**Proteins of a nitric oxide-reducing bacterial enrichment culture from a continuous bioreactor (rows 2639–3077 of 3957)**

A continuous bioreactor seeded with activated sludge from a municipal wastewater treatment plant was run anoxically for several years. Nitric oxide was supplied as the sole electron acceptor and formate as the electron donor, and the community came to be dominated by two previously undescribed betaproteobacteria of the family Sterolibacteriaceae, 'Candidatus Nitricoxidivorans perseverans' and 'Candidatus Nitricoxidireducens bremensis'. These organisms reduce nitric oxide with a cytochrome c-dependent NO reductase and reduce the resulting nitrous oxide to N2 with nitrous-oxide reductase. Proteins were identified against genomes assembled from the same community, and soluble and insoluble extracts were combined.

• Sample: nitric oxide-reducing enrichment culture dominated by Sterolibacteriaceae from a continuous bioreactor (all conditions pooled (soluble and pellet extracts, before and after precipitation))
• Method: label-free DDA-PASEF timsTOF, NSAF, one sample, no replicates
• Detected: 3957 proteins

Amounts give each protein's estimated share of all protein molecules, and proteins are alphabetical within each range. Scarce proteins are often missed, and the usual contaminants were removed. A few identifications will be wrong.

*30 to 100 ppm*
• OEL20_02755 (caspase family protein [bin2])
• OEL20_02770 (hypothetical protein [bin2])
• OEL20_03080 (DNA topoisomerase (ATP-hydrolyzing) subunit B [bin2])
• OEL20_03395 (propionate--CoA ligase [bin2])
• OEL20_03620 (phasin family protein [bin2])
• OEL20_06215 (carbamoyl-phosphate synthase large subunit [bin2])
• OEL20_06280 (molecular chaperone DnaJ [bin2])
• OEL20_06390 (3-isopropylmalate dehydratase small subunit [bin2])
• OEL20_06955 (hypothetical protein [bin2])
• OEL20_07050 (hypothetical protein [bin2])
• OEL20_07150 (aspartate--tRNA ligase [bin2])
• OEL20_07250 (bifunctional phosphoserine phosphatase/homoserine phosphotransferase ThrH [bin2])
• OEL20_08280 (succinate dehydrogenase flavoprotein subunit [bin2])
• OEL20_08830 (YkgJ family cysteine cluster protein [bin2])
• OEL20_08870 (molybdopterin oxidoreductase family protein [bin2])
• OEL20_09375 (alanine--tRNA ligase [bin2])
• OEL20_10620 (DNA repair protein RecO [bin2])
• OEL20_10715 (histidine--tRNA ligase [bin2])
• OEL20_10910 (superoxide dismutase)
• OEL20_10985 (ParA family protein [bin2])
• OEL20_12085 (arginine/lysine/ornithine decarboxylase [bin2])
• OEL20_12395 (protein-L-isoaspartate(D-aspartate) O-methyltransferase [bin2])
• OEL20_13895 (quinolinate synthase NadA [bin2])
• OEL20_15105 (helix-turn-helix domain-containing protein [bin2])
• OEL20_15445 (leucine--tRNA ligase [bin2])
• OEL20_16755 (energy-dependent translational throttle protein EttA [bin2])
• OEL20_17220 (PilT/PilU family type 4a pilus ATPase [bin2])
• OEL20_17280 (prephenate dehydrogenase/arogenate dehydrogenase family protein [bin2])
• OEL20_17485 (peptidylprolyl isomerase [bin2])
• OEL20_17505 (peptide-methionine (R)-S-oxide reductase MsrB [bin2])
• OEL20_18285 (formate dehydrogenase subunit beta [bin2])
• OEL20_19890 (Gfo/Idh/MocA family oxidoreductase [bin2])
• OEL49_00535 (molecular chaperone DnaK [bin7])
• OEL49_00750 (nitrite reductase [bin7])
• OEL49_00780 (adenylosuccinate synthase [bin7])
• OEL49_04270 (bifunctional 3-phosphoshikimate 1-carboxyvinyltransferase/cytidylate kinase [bin7])
• OEL49_04370 (phenylalanine--tRNA ligase subunit alpha [bin7])
• OEL49_04385 (MerR family transcriptional regulator [bin7])
• OEL49_05555 (succinate dehydrogenase flavoprotein subunit [bin7])
• OEL49_05570 (citrate synthase [bin7])
• OEL49_06520 (oxygen-independent coproporphyrinogen III oxidase [bin7])
• OEL49_08630 (glutamate synthase subunit beta [bin7])
• OEL49_08635 (glutamate synthase-related protein [bin7])
• OEL49_10180 (F0F1 ATP synthase subunit gamma [bin7])
• OEL49_10955 (multifunctional CCA addition/repair protein [bin7])
• OEL49_12265 (polyphosphate kinase 1 [bin7])
• OEL49_12475
• OEL49_14270 (crossover junction endodeoxyribonuclease RuvC [bin7])
• OEL49_14520 (ATP-binding protein [bin7])
• OEL49_15145 (3-deoxy-7-phosphoheptulonate synthase [bin7])
• OEL49_16150 (arginine/lysine/ornithine decarboxylase [bin7])
• OEL53_01205 (dissimilatory-type sulfite reductase subunit alpha [bin8])
• OEL53_07705 (transcription termination factor Rho [bin8])
• OEL53_12030 (DNA-directed RNA polymerase subunit beta [bin8])
• OEL53_12045 (50S ribosomal protein L1 [bin8])
• OEL53_12505 (30S ribosomal protein S1 [bin8])
• OEL53_14590 (AbrB family transcriptional regulator [bin8])
• OEL53_15025 (serine hydroxymethyltransferase [bin8])
• OEL83_00550 (NAD(P)H-dependent oxidoreductase subunit E [bin3])
• OEL83_01330 (methylenetetrahydrofolate reductase [bin3])
• OEL83_01380 (CBS domain-containing protein [bin3])
• OEL83_02235 (adenosylhomocysteinase [bin3])
• OEL83_02385 (alanine--tRNA ligase [bin3])
• OEL83_02965 (sulfite exporter TauE/SafE family protein [bin3])
• OEL83_03065 (4Fe-4S dicluster domain-containing protein [bin3])
• OEL83_03295 (response regulator [bin3])
• OEL83_03355 (methylmalonyl-CoA carboxyltransferase [bin3])
• OEL83_03955 (polyphosphate:AMP phosphotransferase [bin3])
• OEL83_04230 (hypothetical protein [bin3])
• OEL83_05955 (alkene reductase [bin3])
• OEL83_06210 (hypothetical protein [bin3])
• OEL83_07665 (toxin-activating lysine-acyltransferase [bin3])
• OEL83_09215 (response regulator [bin3])
• OEL83_09300 (DUF4881 domain-containing protein [bin3])
• OEL83_09650 (type IV pilus twitching motility protein PilT [bin3])
• OEL83_10355 (hypothetical protein [bin3])
• OEL83_12135 (50S ribosomal protein L27 [bin3])
• OEL83_12145 (AP2 domain-containing protein [bin3])
• OEL83_13235 (AMP-binding protein [bin3])
• OEL83_13565 (DUF4388 domain-containing protein [bin3])
• OEL83_15040 (FKBP-type peptidyl-prolyl cis-trans isomerase [bin3])
• OEL83_15295 (OmpH family outer membrane protein [bin3])
• OEL83_15420 (hypothetical protein [bin3])
• OEL83_15430 (hypothetical protein [bin3])
• OEL83_16115 (CBS domain-containing protein [bin3])
• OEL83_16350 (transcription termination factor Rho [bin3])
• OEL83_16465 (bifunctional glutamate N-acetyltransferase/amino-acid acetyltransferase ArgJ [bin3])
• OEL83_16540 (FprA family A-type flavoprotein [bin3])
• OEL83_16605 (outer membrane beta-barrel protein [bin3])
• OEL83_16770 (anaerobic carbon-monoxide dehydrogenase catalytic subunit [bin3])
• OEL83_17655 (Ni/Fe hydrogenase subunit alpha [bin3])
• OEL83_18000 (TRAP transporter substrate-binding protein [bin3])
• OEL83_18470 (FAD-dependent oxidoreductase [bin3])
• OEL83_18825 (extracellular solute-binding protein [bin3])
• OEL83_18835 (amphi-Trp domain-containing protein [bin3])
• OEL83_19045 (methylmalonyl-CoA mutase family protein [bin3])
• OEL83_19560 (50S ribosomal protein L10 [bin3])
• OEL83_19590 (elongation factor G [bin3])
• OEL83_19665 (50S ribosomal protein L5 [bin3])
• OEL83_20325 (NADH-quinone oxidoreductase subunit D [bin3])
• OEL83_20365 (50S ribosomal protein L13 [bin3])
• OEL83_20455 (dynamin family protein [bin3])
• OEL83_20515 (hypothetical protein [bin3])
• OEL86_02440 (diguanylate cyclase [bin6])
• OEL86_02570 (energy-dependent translational throttle protein EttA [bin6])
• OEL86_03600 (NADH-quinone oxidoreductase subunit NuoG [bin6])
• OEL86_04360 (L-threonylcarbamoyladenylate synthase [bin6])
• OEL86_04905 (arginine/lysine/ornithine decarboxylase [bin6])
• OEL86_05140 (leucine--tRNA ligase [bin6])
• OEL86_06145 (RNB domain-containing ribonuclease [bin6])
• OEL86_06210 (methyl-accepting chemotaxis protein [bin6])
• OEL86_06590 (nitrogen regulation protein NR(II) [bin6])
• OEL86_06615 (quinolinate synthase NadA [bin6])
• OEL86_07275 (cation acetate symporter [bin6])
• OEL86_07700 (PilT/PilU family type 4a pilus ATPase [bin6])
• OEL86_08000 (formyltetrahydrofolate deformylase [bin6])
• OEL86_08550 (valine--tRNA ligase [bin6])
• OEL86_08585 (molybdopterin oxidoreductase family protein [bin6])
• OEL86_09090 (ATPase, T2SS/T4P/T4SS family [bin6])
• OEL86_09650 (histidine--tRNA ligase [bin6])
• OEL86_10610 (ribonuclease R [bin6])
• OEL86_10845 (YajQ family cyclic di-GMP-binding protein [bin6])
• OEL86_11070 (bifunctional aconitate hydratase 2/2-methylisocitrate dehydratase [bin6])
• OEL86_11100 (succinate dehydrogenase flavoprotein subunit [bin6])
• OEL86_12395 (prepilin-type N-terminal cleavage/methylation domain-containing protein [bin6])
• OEL86_12560 (response regulator [bin6])
• OEL86_13495 (replication-associated recombination protein A [bin6])
• OEL86_13505 (DNA translocase FtsK 4TM domain-containing protein [bin6])
• OEL86_14245 (transcriptional regulator [bin6])
• OEL86_14275 (RNA pyrophosphohydrolase [bin6])
• OEL86_14340 (aspartate--tRNA ligase [bin6])
• OEL86_14575 (glutamate synthase-related protein [bin6])
• OEL86_15745 (translational GTPase TypA [bin6])
• OEL86_16220 (glycosyltransferase family 4 protein [bin6])
• OEL86_16395 (multifunctional CCA addition/repair protein [bin6])
• OEL86_16515 (hypothetical protein [bin6])
• OEL86_16745 (DNA topoisomerase (ATP-hydrolyzing) subunit B [bin6])
• OEL86_17805 (isoleucine--tRNA ligase [bin6])
• OEL86_17890 (cytochrome c oxidase accessory protein CcoG [bin6])
• OEL86_19450 (IS1634 family transposase [bin6])
• OEL88_00410 (selenosugar synthase SenB [bin5])
• OEL88_00510 (preprotein translocase subunit SecY [bin5])
• OEL88_01110 (ParA family protein [bin5])
• OEL88_01145 (ATP-dependent protease ATPase subunit HslU [bin5])
• OEL88_01315 (glucose-6-phosphate isomerase [bin5])
• OEL88_01330 (arginine/lysine/ornithine decarboxylase [bin5])
• OEL88_01695 (tRNA (N6-isopentenyl adenosine(37)-C2)-methylthiotransferase MiaB [bin5])
• OEL88_04550 (ABC transporter substrate-binding protein [bin5])
• OEL88_04635 (F0F1 ATP synthase subunit epsilon [bin5])
• OEL88_05145 (Ni/Fe hydrogenase subunit alpha [bin5])
• OEL88_05365 (hypothetical protein [bin5])
• OEL88_05850 (molecular chaperone DnaJ [bin5])
• OEL88_05955 (amidophosphoribosyltransferase [bin5])
• OEL88_06670 (ethylbenzene dehydrogenase-related protein [bin5])
• OEL88_07040 (c-type cytochrome [bin5])
• OEL88_07090 (c-type cytochrome [bin5])
• OEL88_07435 (heavy metal translocating P-type ATPase [bin5])
• OEL88_07735 (molybdopterin oxidoreductase family protein [bin5])
• OEL88_08470 (glutamine--tRNA ligase/YqeY domain fusion protein [bin5])
• OEL88_08580 (NAD(P)-dependent oxidoreductase [bin5])
• OEL88_08670 (efflux RND transporter periplasmic adaptor subunit [bin5])
• OEL88_09415 (Fe(3+) ABC transporter substrate-binding protein [bin5])
• OEL88_09610 (aspartate/tyrosine/aromatic aminotransferase [bin5])
• OEL88_10715 (aminomethyl-transferring glycine dehydrogenase [bin5])
• OEL88_12010 (bifunctional glutamate N-acetyltransferase/amino-acid acetyltransferase ArgJ [bin5])
• OEL88_13470 (nitrogen regulation protein NR(I) [bin5])
• OEL88_13615 (flagellar basal-body MS-ring/collar protein FliF [bin5])
• OEL88_14285 (succinate dehydrogenase flavoprotein subunit [bin5])
• OEL88_14305 (2-oxoglutarate dehydrogenase E1 component [bin5])
• OEL88_15720 (polyphosphate kinase 1 [bin5])
• OEL88_16020 (phosphomannomutase/phosphoglucomutase [bin5])
• OEL88_16375 (RNA pyrophosphohydrolase [bin5])
• OEL88_16395 (signal recognition particle protein [bin5])
• OEL90_00120 (translation initiation factor IF-2 [bin4])
• OEL90_00250 (KH domain-containing protein [bin4])
• OEL90_01185 (50S ribosomal protein L21 [bin4])
• OEL90_02015 (peptidylprolyl isomerase [bin4])
• OEL90_02365 (4Fe-4S binding protein [bin4])
• OEL90_03250 (tryptophan synthase subunit beta [bin4])
• OEL90_03395 (30S ribosomal protein S18 [bin4])
• OEL90_05100 (DUF4332 domain-containing protein [bin4])
• OEL90_06330 (glutaredoxin family protein [bin4])
• OEL90_09160 (ABC transporter permease [bin4])
• OEL90_09545 (2-oxoacid:acceptor oxidoreductase subunit alpha [bin4])
• OEL90_11125 (PadR family transcriptional regulator [bin4])
• OEL90_12085 (Glu/Leu/Phe/Val dehydrogenase [bin4])
• OEL90_12310 (glycine/sarcosine/betaine reductase component B subunit [bin4])
• OEL90_13980 (ATP synthase F1 subunit gamma [bin4])
• OEL90_14690 (elongation factor G [bin4])
• OHM77_00045 (IS1634 family transposase [bin1])
• OHM77_00070 (DUF1788 domain-containing protein [bin1])
• OHM77_00125 (PDDEXK nuclease domain-containing protein [bin1])
• OHM77_00220 (transcription elongation factor GreB [bin1])
• OHM77_00455 (site-specific integrase [bin1])
• OHM77_00510 (cation:proton antiporter [bin1])
• OHM77_00590 (sensor histidine kinase [bin1])
• OHM77_00595 (response regulator transcription factor [bin1])
• OHM77_00670 (molybdate ABC transporter substrate-binding protein [bin1])
• OHM77_00715 (IS1634 family transposase [bin1])
• OHM77_00915 (Uncharacterized protein)
• OHM77_00945 (Uncharacterized protein)
• OHM77_00970 (ribbon-helix-helix domain-containing protein [bin1])
• OHM77_01005 (Uncharacterized protein)
• OHM77_01180 (helix-turn-helix domain-containing protein [bin1])
• OHM77_01355 (YafY family transcriptional regulator [bin1])
• OHM77_01690 (ATP-binding protein [bin1])
• OHM77_01730 (Circularly permuted type 2 ATP-grasp protein)
• OHM77_01840 (excinuclease ABC subunit UvrB [bin1])
• OHM77_02080 (IS1634 family transposase [bin1])
• OHM77_02285 (FAD-dependent oxidoreductase [bin1])
• OHM77_02300 (PD-(D/E)XK nuclease family protein [bin1])
• OHM77_02360 (ATP-binding cassette domain-containing protein [bin1])
• OHM77_02405 (transcription-repair coupling factor [bin1])
• OHM77_02590 (type I methionyl aminopeptidase [bin1])
• OHM77_02625 (1-deoxy-D-xylulose-5-phosphate reductoisomerase [bin1])
• OHM77_02755 (HAMP domain-containing histidine kinase [bin1])
• OHM77_02760 (sigma-54 dependent transcriptional regulator [bin1])
• OHM77_02765 (YncE family protein [bin1])
• OHM77_02885 (Na+/H+ antiporter subunit E [bin1])
• OHM77_03020 (class I SAM-dependent methyltransferase [bin1])
• OHM77_03175 (L,D-transpeptidase [bin1])
• OHM77_03295 (translation elongation factor 4 [bin1])
• OHM77_03395 (RluA family pseudouridine synthase [bin1])
• OHM77_03445 (ATP-dependent DNA helicase [bin1])
• OHM77_03590 (HAMP domain-containing histidine kinase [bin1])
• OHM77_03595 (Cytochrome c domain-containing protein)
• OHM77_03720 (polysulfide reductase NrfD [bin1])
• OHM77_03805 (electron transfer flavoprotein-ubiquinone oxidoreductase [bin1])
• OHM77_03890 (23S rRNA (guanosine(2251)-2'-O)-methyltransferase RlmB [bin1])
• OHM77_04090 (site-2 protease family protein [bin1])
• OHM77_04220 (succinate dehydrogenase assembly factor 2 [bin1])
• OHM77_04430 (GGDEF domain-containing protein [bin1])
• OHM77_04615 (peptide chain release factor 3 [bin1])
• OHM77_04780 (response regulator [bin1])
• OHM77_05120 (response regulator transcription factor [bin1])
• OHM77_05140 (membrane-bound lytic murein transglycosylase MltF [bin1])
• OHM77_05165 (GNAT family N-acetyltransferase [bin1])
• OHM77_05215 (8-amino-7-oxononanoate synthase [bin1])
• OHM77_05290 (UDP-2,3-diacylglucosamine diphosphatase [bin1])
• OHM77_05360 (NAD(P)H-dependent oxidoreductase subunit E [bin1])
• OHM77_05495 (HAMP domain-containing histidine kinase [bin1])
• OHM77_05585 (flagellar basal body P-ring protein FlgI [bin1])
• OHM77_05645 (flagellar motor protein [bin1])
• OHM77_05705 (flagellar motor stator protein MotA [bin1])
• OHM77_05810 (Ribbon-helix-helix protein, CopG family)
• OHM77_05845 (ribbon-helix-helix domain-containing protein [bin1])
• OHM77_06110 (Lrp/AsnC family transcriptional regulator [bin1])
• OHM77_06440 (nucleotidyltransferase family protein [bin1])
• OHM77_06475 (exodeoxyribonuclease III [bin1])
• OHM77_06660 (Uncharacterized protein)
• OHM77_06720 (histidine triad nucleotide-binding protein [bin1])
• OHM77_06865 (adenylate/guanylate cyclase domain-containing protein [bin1])
• OHM77_06950 (response regulator transcription factor [bin1])
• OHM77_06965 (YggT family protein)
• OHM77_06985 (Uncharacterized protein)
• OHM77_07540 (DUF2796 domain-containing protein [bin1])
• OHM77_07785 (protein phosphatase 2C domain-containing protein [bin1])
• OHM77_08025 (CopD family protein [bin1])
• OHM77_08085 (efflux RND transporter permease subunit [bin1])
• OHM77_08170 (putative metalloprotease CJM1_0395 family protein [bin1])
• OHM77_08260 (ATP-binding cassette domain-containing protein [bin1])
• OHM77_08285 (FAD:protein FMN transferase [bin1])
• OHM77_08355 (Uncharacterized protein)
• OHM77_08470 (translation initiation factor IF-1 [bin1])
• OHM77_08540 (dynamin family protein [bin1])
• OHM77_08545 (YfhL family 4Fe-4S dicluster ferredoxin [bin1])
• OHM77_08570 (signal recognition particle-docking protein FtsY [bin1])
• OHM77_08615 (biopolymer transporter ExbD [bin1])
• OHM77_08660 (TonB-dependent receptor [bin1])
• OHM77_08870 (SCO family protein [bin1])
• OHM77_08975 (hydrogenase nickel incorporation protein HypB [bin1])
• OHM77_08980 (hydrogenase maturation nickel metallochaperone HypA [bin1])
• OHM77_09030 (biopolymer transporter ExbD [bin1])
• OHM77_09160 (hypothetical protein [under95])
• OHM77_09345 (phosphate regulon transcriptional regulator PhoB [bin1])
• OHM77_09365 (YfiR family protein [bin1])
• OHM77_09485 (HDOD domain-containing protein [bin1])
• OHM77_09535 (lipoyl synthase [bin1])
• OHM77_09560 (Endolytic peptidoglycan transglycosylase RlpA [under95])
• OHM77_09570 (penicillin-binding protein 2 [bin1])
• OHM77_09895 (nucleotide pyrophosphohydrolase [bin1])
• OHM77_10120 (chorismate-binding protein [bin1])
• OHM77_10125 (bifunctional adenosylcobinamide kinase/adenosylcobinamide-phosphate guanylyltransferase [bin1])
• OHM77_10165 (DUF1311 domain-containing protein)
• OHM77_10185 (CopG family transcriptional regulator)
• OHM77_10265 (class I SAM-dependent methyltransferase [bin1])
• OHM77_10440 (Uncharacterized protein)
• OHM77_10445 (Gfo/Idh/MocA family oxidoreductase [bin1])
• OHM77_10530 (methyltransferase domain-containing protein [bin1])
• OHM77_10565 (glycosyltransferase family 4 protein [bin1])
• OHM77_10615 (cation diffusion facilitator family transporter [bin1])
• OHM77_10760 (Nudix family hydrolase [bin1])
• OHM77_10895 (type II secretion system F family protein [bin1])
• OHM77_11350 (lysophospholipid acyltransferase family protein [bin1])
• OHM77_11510 (ATP-binding protein [bin1])
• OHM77_11715 (preprotein translocase subunit SecY [bin1])
• OHM77_11820 (trehalose-phosphatase [bin1])
• OHM77_11950 (16S rRNA (cytidine(1402)-2'-O)-methyltransferase [bin1])
• OHM77_12200 (bifunctional [glutamate--ammonia ligase]-adenylyl-L-tyrosine phosphorylase/[glutamate--ammonia-ligase] adenylyltransferase [bin1])
• OHM77_12300 (formate hydrogenlyase [bin1])
• OHM77_12450 (CHAD domain-containing protein [bin1])
• OHM77_12580 (phosphatase PAP2 family protein [bin1])
• OHM77_12680 (Uncharacterized protein)
• OHM77_12745 (STAS/SEC14 domain-containing protein [bin1])
• OHM77_13205 (ferrochelatase [bin1])
• OHM77_13435 (NADH-quinone oxidoreductase subunit L [bin1])
• OHM77_13575 (radical SAM protein [bin1])
• OHM77_13655 (IS1634 family transposase [bin1])
• OHM77_13680 (DUF1788 domain-containing protein [bin1])

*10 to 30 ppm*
• OEL20_00185 (redox-regulated ATPase YchF [bin2])
• OEL20_07760 (hypothetical protein [bin2])
• OEL20_08300 (2-oxoglutarate dehydrogenase E1 component [bin2])
• OEL20_10865 (ATP-dependent Clp protease ATP-binding subunit ClpA [bin2])
• OEL20_11830 (glycine--tRNA ligase subunit beta [bin2])
• OEL20_11950 (4-hydroxy-3-polyprenylbenzoate decarboxylase [bin2])
• OEL20_12425 (MerR family transcriptional regulator [bin2])
• OEL20_17275 (bifunctional 3-phosphoshikimate 1-carboxyvinyltransferase/cytidylate kinase [bin2])
• OEL20_19905 (3-hydroxyisobutyrate dehydrogenase [bin2])
• OEL49_01110 (3-isopropylmalate dehydrogenase [bin7])
• OEL49_02825 (valine--tRNA ligase [bin7])
• OEL49_05575 (2-oxoglutarate dehydrogenase E1 component [bin7])
• OEL49_07605 (serine/threonine-protein kinase [bin7])
• OEL49_08205 (glycine--tRNA ligase subunit beta [bin7])
• OEL49_08505 (dihydroxy-acid dehydratase [bin7])
• OEL49_11825 (tryptophan--tRNA ligase [bin7])
• OEL49_12785 (heat shock survival AAA family ATPase ClpK [bin7])
• OEL49_13340 (4-hydroxy-3-polyprenylbenzoate decarboxylase [bin7])
• OEL49_15220 (inositol monophosphatase [bin7])
• OEL49_15485 (CTP synthase [bin7])
• OEL49_16920 (23S rRNA pseudouridine(1911/1915/1917) synthase RluD [bin7])
• OEL53_04580 (phosphomethylpyrimidine synthase ThiC [bin8])
• OEL53_05605 (mechanosensitive ion channel family protein [bin8])
• OEL53_16390 (NADH-quinone oxidoreductase subunit NuoF [bin8])
• OEL83_00275 (TrpB-like pyridoxal phosphate-dependent enzyme [bin3])
• OEL83_00465 (hypothetical protein [bin3])
• OEL83_00540 (2Fe-2S iron-sulfur cluster-binding protein [bin3])
• OEL83_01060 (ABC transporter substrate-binding protein [bin3])
• OEL83_02035 (outer membrane protein assembly factor BamA [bin3])
• OEL83_06480 (ATP-dependent zinc metalloprotease FtsH [bin3])
• OEL83_06605 (sulfate reduction electron transfer complex DsrMKJOP subunit DsrJ [bin3])
• OEL83_08110 (acetyl-CoA C-acetyltransferase [bin3])
• OEL83_08675 (dihydroxy-acid dehydratase [bin3])
• OEL83_09505 (SurA N-terminal domain-containing protein [bin3])
• OEL83_10315 (toll/interleukin-1 receptor domain-containing protein [bin3])
• OEL83_10860 (30S ribosomal protein S20 [bin3])
• OEL83_13220 (ATP-dependent Clp protease ATP-binding subunit ClpX [bin3])
• OEL83_14605 (citrate synthase [bin3])
• OEL83_17350 (methylmalonyl-CoA epimerase [bin3])
• OEL83_17385 (acyl-CoA carboxylase subunit beta [bin3])
• OEL83_18415 (5-formyltetrahydrofolate cyclo-ligase [bin3])
• OEL83_19465 (6,7-dimethyl-8-ribityllumazine synthase [bin3])
• OEL83_19675 (30S ribosomal protein S8 [bin3])
• OEL83_19690 (30S ribosomal protein S5 [bin3])
• OEL83_21115 (histidinol-phosphatase HisJ family protein [bin3])
• OEL86_00595 (adenosylcobalamin-dependent ribonucleoside-diphosphate reductase [bin6])
• OEL86_03380 (carbamoyl-phosphate synthase large subunit [bin6])
• OEL86_05515 (redox-regulated ATPase YchF [bin6])
• OEL86_08435 (efflux RND transporter periplasmic adaptor subunit [bin6])
• OEL86_10655 (NapC/NirT family cytochrome c [bin6])
• OEL86_10965 (CHAT domain-containing protein [bin6])
• OEL86_13180 (flagellar basal-body MS-ring/collar protein FliF [bin6])
• OEL86_15170 (cytochrome c [bin6])
• OEL86_15205 (protein NosL [bin6])
• OEL86_17410 (bifunctional diaminohydroxyphosphoribosylaminopyrimidine deaminase/5-amino-6-(5-phosphoribosylamino)uracil reductase RibD [bin6])
• OEL88_00985 (glutamate synthase-related protein [bin5])
• OEL88_03430 (dihydroorotase [bin5])
• OEL88_04765 (methionine synthase [bin5])
• OEL88_05070 (OmpA family protein [bin5])
• OEL88_05945 (DEAD/DEAH box helicase [bin5])
• OEL88_07500 (isoleucine--tRNA ligase [bin5])
• OEL88_07555 (1-deoxy-D-xylulose-5-phosphate synthase [bin5])
• OEL88_07945 (GAF domain-containing protein [bin5])
• OEL88_09300 (molecular chaperone HtpG [bin5])
• OEL88_10955 (acetyl-CoA carboxylase carboxyltransferase subunit alpha [bin5])
• OEL88_11975 (anthranilate phosphoribosyltransferase [bin5])
• OEL88_13475 (nitrogen regulation protein NR(II) [bin5])
• OEL88_15755 (phosphoribosylformylglycinamidine synthase [bin5])
• OEL88_16590 (CusA/CzcA family heavy metal efflux RND transporter [bin5])
• OEL88_16685 (MCP four helix bundle domain-containing protein [bin5])
• OEL90_00815 (cysteine synthase A [bin4])
• OEL90_01990 (ATP-dependent Clp protease ATP-binding subunit ClpX [bin4])
• OEL90_02155 (glycine cleavage system protein GcvH [bin4])
• OEL90_03855 (aspartate-semialdehyde dehydrogenase [bin4])
• OEL90_05825 (NADP-specific glutamate dehydrogenase [bin4])
• OEL90_06700 (30S ribosomal protein S1 [bin4])
• OEL90_07600 (YtxH domain-containing protein [bin4])
• OEL90_08585 (DUF4320 family protein [bin4])
• OEL90_09540 (thiamine pyrophosphate-dependent enzyme [bin4])
• OEL90_12625 (50S ribosomal protein L6 [bin4])
• OEL90_12640 (50S ribosomal protein L5 [bin4])
• OEL90_12680 (30S ribosomal protein S19 [bin4])
• OEL90_13690 (rubrerythrin family protein [bin4])
• OHM77_00210 (HDOD domain-containing protein [bin1])
• OHM77_00555 (LysR family transcriptional regulator [bin1])
• OHM77_00640 (class III cytochrome C family protein [bin1])
• OHM77_00855 (ParM/StbA family protein [bin1])
• OHM77_00965 (DUF1508 domain-containing protein [bin1])
• OHM77_01525 (hemerythrin domain-containing protein [bin1])
• OHM77_01585 (Dicarboxylate transport domain-containing protein)
• OHM77_02390 (Hsp33 family molecular chaperone HslO [bin1])
• OHM77_02555 (cation diffusion facilitator family transporter [bin1])
• OHM77_02750 (Phosphate ABC transporter substrate-binding protein)
• OHM77_03420 (selenoneine synthase SenA [bin1])
• OHM77_04110 (Fe-S cluster assembly protein IscX [bin1])
• OHM77_04225 (succinate dehydrogenase iron-sulfur subunit [bin1])
• OHM77_04570 (ABC transporter ATP-binding protein [bin1])
• OHM77_04835 (tRNA pseudouridine(38-40) synthase TruA [bin1])
• OHM77_04840 (Uncharacterized protein)
• OHM77_04880 (AMP-binding protein [bin1])
• OHM77_05155 (integron integrase [bin1])
• OHM77_05355 (DEAD/DEAH box helicase [bin1])
• OHM77_05720 (NUDIX hydrolase [bin1])
• OHM77_05885 (type I restriction-modification system subunit M [bin1])
• OHM77_06185 (tRNA guanosine(34) transglycosylase Tgt [bin1])
• OHM77_06390 (Uncharacterized protein)
• OHM77_06885 (heavy metal response regulator transcription factor [bin1])
• OHM77_07530 (ABC transporter permease [bin1])
• OHM77_07945 (Holliday junction resolvase RuvX [bin1])
• OHM77_08430 (peptide deformylase [bin1])
• OHM77_08610 (PhoX family phosphatase [bin1])
• OHM77_08675 (FecR domain-containing protein [bin1])
• OHM77_08855 (ABC transporter ATP-binding protein [bin1])
• OHM77_08935 (nickel-dependent hydrogenase large subunit [bin1])
• OHM77_08985 (nickel-dependent hydrogenase large subunit [bin1])
• OHM77_09355 (ferrous iron transporter B [bin1])
• OHM77_09480 (EAL domain-containing protein [bin1])
• OHM77_10010 (NusG domain II-containing protein [bin1])
• OHM77_10105 (adenosylcobinamide-phosphate synthase CbiB [bin1])
• OHM77_10775 (type II toxin-antitoxin system HipA family toxin [bin1])
• OHM77_10900 (Type II secretion system protein)
• OHM77_10985 (ComF family protein [bin1])
• OHM77_12405 (Tetratricopeptide repeat protein)
• OHM77_12425 (glycosyltransferase family 2 protein [bin1])
• OHM77_12640 (RNA polymerase sigma factor [bin1])
• OHM77_12755 (tRNA epoxyqueuosine(34) reductase QueG [bin1])
• OHM77_12865 (SLBB domain-containing protein [bin1])
• OHM77_12990 (FixH family protein [bin1])
• OHM77_13210 (heat-inducible transcriptional repressor HrcA [bin1])
• OHM77_13570 (6-carboxytetrahydropterin synthase QueD [bin1])